Plasmodium falciparum PF3D7_0509200, Leucine-rich repeat protein

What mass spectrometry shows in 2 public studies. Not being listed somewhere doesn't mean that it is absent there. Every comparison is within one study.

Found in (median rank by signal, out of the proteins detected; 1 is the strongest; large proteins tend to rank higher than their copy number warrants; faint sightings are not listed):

  stage V gametocytes  #1600 of 2300 (1 study)

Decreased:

  DPL deletion vs wild type, day 6 [Plasmodium falciparum IGP2 gametocytes in cultured human red blood cells]: 3x (n=4)
  DPL deletion vs wild type, day 9 [Plasmodium falciparum IGP2 gametocytes in cultured human red blood cells]: 6.3x (n=4)
  DPL deletion vs wild type, day 12 [Plasmodium falciparum IGP2 gametocytes in cultured human red blood cells]: 7.4x (n=4)